# MFP1, MAR-binding filament-like protein 1, Arabidopsis thaliana

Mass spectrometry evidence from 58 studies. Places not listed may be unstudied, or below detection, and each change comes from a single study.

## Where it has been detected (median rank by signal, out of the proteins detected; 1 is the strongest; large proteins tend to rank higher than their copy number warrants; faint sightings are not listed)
  leaf epidermis | rank 360 of 3700 (1 study)
  leaf epidermis (Arabidopsis thaliana with Fusarium graminearum) | rank 500 of 3600 (1 study)
  leaf | rank 620 of 2100 (15 studies, middle half 410 to 830)
  shoot | rank 1000 of 5200 (4 studies, 680 to 1900)
  seedling | rank 860 of 3800 (19 studies, middle half 340 to 1200)
  rosette | rank 750 of 2700 (4 studies, 600 to 1100)
  whole plant | rank 1100 of 4600 (5 studies, 470 to 4000)
  seedling (Arabidopsis thaliana with Actinacidiphila cocklensis) | rank 800 of 2400 (1 study)
  seedling (Arabidopsis thaliana with Actinacidiphila bryophytorum) | rank 820 of 2400 (1 study)
  seed | rank 3900 of 7800 (1 study)

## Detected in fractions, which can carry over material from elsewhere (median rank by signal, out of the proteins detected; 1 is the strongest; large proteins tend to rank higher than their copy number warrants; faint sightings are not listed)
  thylakoid, stroma lamellae | rank 26 of 410 (1 study)
  leaf, chloroplasts | rank 48 of 1400 (1 study)
  thylakoid, grana | rank 24 of 240 (1 study)
  shoot, thylakoids | rank 110 of 2600 (1 study)
  leaf, thylakoid BN-PAGE band 3 | rank 43 of 380 (1 study)
  chloroplasts | rank 190 of 3700 (1 study)
  leaf, thylakoid membranes | rank 190 of 1100 (3 studies, 110 to 190)
  inflorescence, nuclei-enriched extract | rank 360 of 3200 (1 study)
  root, plasma membrane | rank 910 of 4800 (1 study)

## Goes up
  leaves of 28-day-old Arabidopsis thaliana plants | pNHP1 line vs wild type | 3.1× (n=3)
  leaves of 28-day-old Arabidopsis thaliana plants | pNHP2 line vs wild type | 3× (n=3)
  whole seedlings of Arabidopsis thaliana Col-0 grown 3 days in the dark | 24 h white light vs 0 h (etiolated) | 2.4× (n=3)
  whole seedlings of Arabidopsis thaliana Col-0 grown 3 days in the dark | 48 h white light vs 0 h (etiolated) | 3.2× (n=3)
  whole seedlings of Arabidopsis thaliana Col-0 grown 3 days in the dark | 72 h white light vs 0 h (etiolated) | 3.5× (n=3)
  whole seedlings of Arabidopsis thaliana Col-0 grown 3 days in the dark | 96 h white light vs 0 h (etiolated) | 4× (n=3)

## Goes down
  6-day-old Arabidopsis thaliana Col-0 seedlings | lincomycin vs untreated, in Col-0 | 34× (n=3)
  6-day-old Arabidopsis thaliana gun1-102 mutant seedlings | lincomycin vs untreated, in gun1-102 mutant | 16× (n=3)
  whole Arabidopsis thaliana plants | var1-1 mutant vs wild type, under cold stress at 12 °C | 8× (n=3)
  Arabidopsis thaliana Col-0 plants | nitrogen starvation vs control with nitrogen | 4.3× (n=4)
  Arabidopsis thaliana plants | nitrogen starvation vs control with nitrogen, in atg7 knockout | 2.9× (n=4)